# Saccharomyces cerevisiae RCF1 (Respiratory supercomplex factor 1, mitochondrial)

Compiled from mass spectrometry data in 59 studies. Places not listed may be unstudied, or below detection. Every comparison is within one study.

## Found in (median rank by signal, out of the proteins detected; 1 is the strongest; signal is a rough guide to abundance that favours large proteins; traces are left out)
* meiotic cells [no. 1100 of 2600 (1 study)]
* cultured cells [no. 1700 of 3600 (43 studies, middle half 1300 to 2200)]

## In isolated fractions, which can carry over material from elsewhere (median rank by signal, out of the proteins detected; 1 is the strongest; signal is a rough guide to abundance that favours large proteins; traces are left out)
* cultured cells, ER membranes, Elo3 immunoisolation [no. 280 of 2100 (1 study)]
* cultured cells, ER membranes, Rtn1 immunoisolation [no. 300 of 2300 (1 study)]
* cultured cells, mitochondria [no. 340 of 2600 (7 studies, 150 to 500)]
* cultured cells, nucleus [no. 670 of 3300 (1 study)]
* cultured cells, 1,000 g pellet [no. 1200 of 3900 (1 study)]

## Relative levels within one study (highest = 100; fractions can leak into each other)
* fractions of cultured cells: carbonate-washed membranes 100, ER membranes, Rtn1 immunoisolation 99, crude membranes 41, whole 38
* fractions of cultured cells: 3,000 g pellet 100, 1,000 g pellet 97, 6,000 g pellet 35

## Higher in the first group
* Saccharomyces cerevisiae chemostat cultures at dilution rate 0.2 per hour | nitrogen limitation (C/N 50) vs carbon limitation | 1.4x (n=2)
* Saccharomyces cerevisiae cells | ethanol vs glucose as carbon source, wild type | 2.7x (n=4)

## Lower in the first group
* Saccharomyces cerevisiae cells grown in synthetic complete glucose medium | ups1Δ vs wild type | 1.7x (n=4)
* Saccharomyces cerevisiae cells | 2 h recovery vs YPE growth, wild type | 1.9x (n=3)

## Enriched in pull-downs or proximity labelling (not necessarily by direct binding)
* anti-ALFA pull-downs from isolated mitochondria of Saccharomyces cerevisiae W303 strains | Phb1-ALFA pull-down vs untagged wild type, both treated with DSG | quantified only in Phb1 DSG (n=5)
* cobalt-affinity pull-downs from UV-irradiated Saccharomyces cerevisiae W303 cells | His-Hsp90-Bpa pull-down vs untagged strain pull-down | quantified only in Hsp90-Bpa (n=3)
* Psd1-His containing complexes from mitochondria of Saccharomyces cerevisiae | Psd1-His vs untagged wild type | 2.8x (n=4)
* streptavidin pull-downs of biotinylated proteins from isolated mitochondria of Saccharomyces cerevisiae | intermembrane space APEX vs no APEX, wild type | quantified only in WT IMS-APEX (n=4)
* anti-HA immunoprecipitates from isolated mitochondria of Saccharomyces cerevisiae | Aim11-HA pull-down vs empty vector | quantified only in Aim11-HA (n=2)

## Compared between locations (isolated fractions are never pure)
* Saccharomyces cerevisiae cells expressing Elo3 bait grown in SCD complete medium | Elo3-isolated ER membranes vs whole cell lysate | 3.8x higher (n=3)
* Saccharomyces cerevisiae cells expressing Rtn1 bait grown in SCD complete medium | Rtn1-isolated ER membranes vs whole cell lysate | 3.7x higher (n=3)

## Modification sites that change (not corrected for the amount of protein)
* S150 phosphorylation (Q03713): Saccharomyces cerevisiae wild-type cells grown in synthetic dextrose complete medium | nitrogen starvation vs exponential growth, wild type | 3.3x lower (n=6)